Title: LPS 22:5

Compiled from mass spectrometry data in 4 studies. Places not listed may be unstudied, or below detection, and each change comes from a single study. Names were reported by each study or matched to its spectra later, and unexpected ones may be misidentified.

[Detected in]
• hippocampus (Homo sapiens): 1 study
• brown adipose tissue (Mus musculus): 1 study
• small intestine (Mus musculus): 1 study
• cerebral cortex (Mus musculus): 1 study
• liver (Mus musculus): 1 study
• skeletal muscle (Mus musculus): 1 study
• blood serum (Rattus norvegicus): 1 study

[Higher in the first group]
• liver of male C57BL/6J mice; aged (112 weeks) vs young (8 weeks): 1.6-fold (n=5)